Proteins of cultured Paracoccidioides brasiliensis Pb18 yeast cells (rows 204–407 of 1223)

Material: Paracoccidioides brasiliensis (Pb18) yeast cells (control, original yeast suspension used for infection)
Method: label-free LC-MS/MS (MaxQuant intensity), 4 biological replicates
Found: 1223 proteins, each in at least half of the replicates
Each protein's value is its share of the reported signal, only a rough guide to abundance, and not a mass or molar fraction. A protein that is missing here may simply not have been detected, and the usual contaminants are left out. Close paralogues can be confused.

Alanine--glyoxylate aminotransferase (PADG_03020): 0.094%; Isocitrate dehydrogenase (PADG_03977): 0.094%; Probable alpha/beta-glucosidase agdC (PADG_07523): 0.094%; Mitochondrial GTP/GDP carrier protein 1 (PADG_08111): 0.093%; Glutamine--tRNA ligase (PADG_06249): 0.093%; Mitochondrial phosphate carrier protein 2 (PADG_04192): 0.091%; RanBD1 domain-containing protein (PADG_11950): 0.091%; Pyruvate decarboxylase (PADG_00714): 0.091%; NIPSNAP domain-containing protein (PADG_06033): 0.09%; Glucose-6-phosphate isomerase (PADG_00451): 0.089%.
CAP20 (PADG_00999): 0.088%; Peptidyl-prolyl cis-trans isomerase (PADG_00001): 0.088%; Cystathionine beta-synthase (PADG_05301): 0.088%; DUF1014 domain-containing protein (PADG_06690): 0.086%; t-SNARE coiled-coil homology domain-containing protein (PADG_08589): 0.086%; 40S ribosomal protein S5 (PADG_06838): 0.086%; HMG box domain-containing protein (PADG_03869): 0.085%, found in 3 of 4; Cytochrome b-c1 complex subunit Rieske, mitochondrial (PADG_05436): 0.085%, found in 3 of 4; Glutathione peroxidase (PADG_04587): 0.085%; MICOS complex subunit MIC60 (MIC60): 0.085%.
Actin binding protein (PADG_00011): 0.085%; AMPK1_CBM domain-containing protein (PADG_01010): 0.085%; Abhydrolase_2 domain-containing protein (PADG_11804): 0.084%; Isocitrate lyase (PADG_01483): 0.084%; Isovaleryl-CoA dehydrogenase (PADG_07369): 0.084%; Uncharacterized protein (PADG_03827): 0.084%; Pyruvate dehydrogenase E1 component subunit beta (PADG_00246): 0.084%; Isocitrate lyase (PADG_04709): 0.082%; Mitochondrial import receptor subunit tom-70 (PADG_12105): 0.082%; Superoxide dismutase (PADG_07418): 0.082%.
Peptidyl-prolyl cis-trans isomerase (PADG_05203): 0.082%; MIF4G domain-containing protein (PADG_00457): 0.082%; SGL domain-containing protein (PADG_05855): 0.082%; Hsp7-like protein (PADG_00430): 0.081%; Phosphoserine transaminase (PADG_06213): 0.081%; NADH-ubiquinone oxidoreductase 299 kDa subunit (PADG_01366): 0.08%; AA_permease domain-containing protein (PADG_03661): 0.08%; cystathionine gamma-lyase (PADG_02456): 0.079%; ADF-H domain-containing protein (PADG_05491): 0.079%; NADH-ubiquinone oxidoreductase 78 kDa subunit, mitochondrial (PADG_12148): 0.078%.
Aspartate aminotransferase (PADG_01621): 0.078%; Small COPII coat GTPase SAR1 (PADG_04048): 0.078%; Peptidase_M3 domain-containing protein (PADG_03221): 0.077%; Hydroxymethylglutaryl-CoA lyase (PADG_07031): 0.077%; Acetyltransferase component of pyruvate dehydrogenase complex (PADG_07213): 0.077%; 60S ribosomal protein L32 (PADG_01083): 0.076%; RRM domain-containing protein (PADG_05034): 0.076%; Thioredoxin domain-containing protein (PADG_07815): 0.076%; GTP-binding protein ypt3 (PADG_08399): 0.076%; Peptidyl-tRNA hydrolase (PADG_01618): 0.076%.
tRNA-binding domain-containing protein (PADG_03431): 0.075%; Phosphoacetylglucosamine mutase (PADG_00604): 0.075%; Adenylyl-sulfate kinase (PADG_02913): 0.074%; Potassium/sodium efflux P-type ATPase, fungal-type (PADG_01602): 0.074%; YeeE/YedE family integral membrane protein (PADG_03068): 0.073%; Cytochrome b5 heme-binding domain-containing protein (PADG_04559): 0.073%; Seryl-tRNA synthetase (PADG_05897): 0.073%; ATP synthase subunit g (PADG_12152): 0.073%; acetyl-CoA C-acetyltransferase (PADG_02751): 0.073%; Pyruvate carboxylase (PADG_04103): 0.073%.
Eukaryotic translation initiation factor 3 subunit D (PADG_00080): 0.073%; Coronin (PADG_07249): 0.072%; Ribos_L4_asso_C domain-containing protein (PADG_05721): 0.072%; NADH-ubiquinone oxidoreductase 49 kDa subunit, mitochondrial (PADG_07654): 0.071%; Acetylglutamate kinase (PADG_04689): 0.071%; NADH dehydrogenase [ubiquinone] flavoprotein 1, mitochondrial (PADG_01679): 0.07%; ATP-dependent RNA helicase SUB2 (PADG_04672): 0.07%; Histone H4 (PADG_00872): 0.07%; ABC transporter domain-containing protein (PADG_01303): 0.069%; Chaperone DnaJ (PADG_04034): 0.069%.
Chitinase (PADG_00994): 0.069%; Methionine adenosyltransferase 2 subunit beta (PADG_02719): 0.069%; 60S ribosomal protein L27a (PADG_05939): 0.069%; Eukaryotic translation initiation factor 3 subunit A (TIF32): 0.068%; 1,4-alpha-glucan-branching enzyme (PADG_12426): 0.068%; Cytochrome c oxidase assembly factor 6 (PADG_08152): 0.068%; 40S ribosomal protein S2 (PADG_08602): 0.067%; Xaa-Pro aminopeptidase (PADG_01032): 0.067%; NADH dehydrogenase [ubiquinone] 1 beta subcomplex subunit 7 (PADG_03499): 0.067%; Sulfate adenylyltransferase (MET3): 0.067%.
6-phosphogluconolactonase (PADG_07771): 0.066%; S10_plectin domain-containing protein (PADG_04866): 0.066%; Diadenosine tetraphosphate synthetase (PADG_05848): 0.065%; Oxoglutarate dehydrogenase (Succinyl-transferring), E1 component (PADG_01762): 0.065%; Grx4 family monothiol glutaredoxin (PADG_05183): 0.065%, found in 3 of 4; L-xylulose reductase (PADG_07435): 0.065%; 40S ribosomal protein S25 (PADG_06599): 0.064%; 60S ribosomal protein L6 (PADG_02888): 0.064%; Urease accessory protein UreG (PADG_07010): 0.063%; T-complex protein 1 subunit gamma (PADG_00928): 0.063%.
Eukaryotic translation initiation factor 3 subunit C (NIP1): 0.063%; aspartyl aminopeptidase (PADG_04167): 0.062%; Prohibitin (PADG_03789): 0.062%; Nuclear movement protein nudC (PADG_03073): 0.062%; 14-3-3 family protein epsilon (PADG_04056): 0.061%; Acetolactate synthase (PADG_11114): 0.061%; V-type proton ATPase subunit E (PADG_07964): 0.061%; Short/branched chain specific acyl-CoA dehydrogenase, mitochondrial (PADG_06805): 0.061%; Actin-related protein 3 (PADG_05538): 0.061%; DUF1479 domain protein (PADG_07412): 0.06%.
cAMP-dependent protein kinase regulatory subunit (PADG_08191): 0.058%; 40S ribosomal protein S14 (PADG_00335): 0.057%; Succinate dehydrogenase [ubiquinone] iron-sulfur subunit, mitochondrial (PADG_08013): 0.057%; Gamma-glutamyltransferase (PADG_01479): 0.057%; Iron-sulfur cluster assembly protein (PADG_05335): 0.057%; ATP synthase subunit gamma (PADG_07813): 0.057%; Succinate-semialdehyde dehydrogenase (PADG_03058): 0.057%; GH16 domain-containing protein (PADG_04416): 0.057%, found in 3 of 4; CCT-beta (PADG_08048): 0.057%; AMP-binding enzyme (PADG_00513): 0.057%.
UTP--glucose-1-phosphate uridylyltransferase (PADG_04374): 0.056%; Superoxide dismutase (PADG_01954): 0.056%, found in 3 of 4; ABM domain-containing protein (PADG_06101): 0.056%, found in 3 of 4; Arginyl-tRNA synthetase (PADG_07105): 0.056%; Histone H1 (PADG_06001): 0.056%; S-(hydroxymethyl)glutathione dehydrogenase (PADG_03276): 0.055%; Protein transport protein SEC31 (PADG_06998): 0.055%; Cysteine synthase (PADG_02726): 0.054%; Phosphomannomutase (PADG_03943): 0.054%; Methylglutaconyl-CoA hydratase (PADG_00643): 0.054%.
Gluconate 5-dehydrogenase (PADG_01486): 0.054%; Prohibitin (PADG_04614): 0.054%; H(+)-transporting two-sector ATPase (PADG_11981): 0.054%; Probable Xaa-Pro aminopeptidase PEPP (PEPP): 0.053%; Mitochondrial thiamine pyrophosphate carrier 1 (PADG_01823): 0.053%; DLH domain-containing protein (PADG_04636): 0.053%; J domain-containing protein (PADG_02206): 0.053%; Phosphatidylinositol transfer protein SFH5 (PADG_07508): 0.053%; Translation machinery-associated protein 22 (PADG_06110): 0.052%; Endonuclease (PADG_05321): 0.052%.
Uncharacterized protein (PADG_00778): 0.052%; Alcohol dehydrogenase 1 (PADG_11405): 0.052%; Uncharacterized protein (PADG_07743): 0.052%; 26S protease regulatory subunit 6A (PADG_00599): 0.052%; NADH-ubiquinone oxidoreductase 21 kDa subunit (PADG_00288): 0.051%; RRM domain-containing protein (PADG_11101): 0.051%; ATP-dependent 6-phosphofructokinase (PADG_00192): 0.051%; Nicotinate-nucleotide pyrophosphorylase [carboxylating] (PADG_05947): 0.051%; Histidine--tRNA ligase (PADG_01558): 0.051%; Protein transporter SEC61 subunit alpha (PADG_05828): 0.051%.
40S ribosomal protein S4 (PADG_03315): 0.051%; WD_REPEATS_REGION domain-containing protein (PADG_06182): 0.05%; Uncharacterized protein (PADG_00828): 0.05%; GrpE protein homolog (PADG_06992): 0.05%; RRM domain-containing protein (PADG_00576): 0.05%; Uncharacterized protein (PADG_01285): 0.05%; K Homology domain-containing protein (PADG_11652): 0.05%; Thioredoxin reductase (PADG_01551): 0.05%; Calmodulin (PADG_03219): 0.05%; DAO domain-containing protein (PADG_11820): 0.049%.
L-lactate dehydrogenase (cytochrome) (PADG_00171): 0.049%; Nucleosome assembly protein (PADG_05893): 0.049%; Eukaryotic translation initiation factor 3 subunit F (PADG_02296): 0.049%; rRNA adenine N(6)-methyltransferase (PADG_04229): 0.049%; sphingolipid C(9)-methyltransferase (PADG_08618): 0.049%; SAP domain-containing protein (PADG_07670): 0.048%; acetyl-CoA C-acyltransferase (PADG_03194): 0.048%; Multifunctional tryptophan biosynthesis protein (PADG_07274): 0.048%; Proteasome component PUP2 (PADG_03192): 0.048%; Septin-type G domain-containing protein (PADG_07319): 0.048%.
Amino_oxidase domain-containing protein (PADG_00912): 0.047%; Aldose 1-epimerase (PADG_05951): 0.047%; S-methyl-5-thioadenosine phosphorylase (PADG_03522): 0.047%; Vacuolar protein sorting-associated protein 17 (PADG_02656): 0.046%; GDP-mannose pyrophosphorylase (PADG_08474): 0.046%; Eukaryotic translation initiation factor 4C (PADG_07977): 0.046%; FAA_hydrolase domain-containing protein (PADG_03964): 0.046%; AAA domain-containing protein (PADG_02636): 0.046%; PCI domain-containing protein (PADG_06851): 0.046%; 40S ribosomal protein S6 (PADG_01654): 0.046%.
NIMA-interacting protein TinC (PADG_04260): 0.045%; SH3 domain-containing protein (PADG_00352): 0.044%; Threonyl-tRNA synthetase (PADG_04949): 0.044%; Saccharopine dehydrogenase (PADG_06144): 0.044%; YAG7-like dimerisation domain-containing protein (PADG_02092): 0.044%; Oxidored_FMN domain-containing protein (PADG_01519): 0.044%; ATP-dependent Clp protease proteolytic subunit (PADG_04169): 0.044%; Histidine biosynthesis trifunctional protein (PADG_06756): 0.043%; Glutamate dehydrogenase (PADG_04516): 0.043%; 3-isopropylmalate dehydratase (PADG_03167): 0.042%.
eIF2B_5 domain-containing protein (PADG_04210): 0.042%; Glutamyl-tRNA synthetase (PADG_00821): 0.042%; GYF domain-containing protein (PADG_06945): 0.042%; mRNA stability protein (PADG_02346): 0.042%; Vacuolar proton pump subunit B (PADG_06956): 0.042%; Peptidylprolyl isomerase (PADG_03715): 0.042%; Proteasome subunit alpha type (PADG_02735): 0.042%; Acetohydroxy-acid synthase small subunit (PADG_08304): 0.042%; Mitochondrial thiamine pyrophosphate carrier 1 (PADG_01020): 0.042%; Uncharacterized protein (PADG_07065): 0.042%.
Proteasome endopeptidase complex (PADG_03967): 0.042%; Dihydroxy-acid dehydratase (PADG_07241): 0.041%; 6-hydroxymethyl-7,8-dihydropterin pyrophosphokinase (PADG_00443): 0.041%; Isochorismatase domain-containing protein (PADG_05356): 0.041%; Dolichyl-diphosphooligosaccharide--protein glycosyltransferase subunit WBP1 (PADG_07375): 0.04%; Actin-related protein 2/3 complex subunit 5 (PADG_00945): 0.04%; 3-hydroxy-3-methylglutaryl coenzyme A synthase (PADG_00685): 0.04%; Uracil phosphoribosyltransferase (PADG_01100): 0.04%; V-type proton ATPase subunit (PADG_06843): 0.04%; Glutamine amidotransferase type-1 domain-containing protein (PADG_05472): 0.039%.
Cystathionine beta-synthase (PADG_04193): 0.039%; Pentafunctional AROM polypeptide (PADG_00875): 0.039%; Nuclear segregation protein Bfr1 (PADG_00849): 0.039%; Uncharacterized protein (PADG_04442): 0.038%.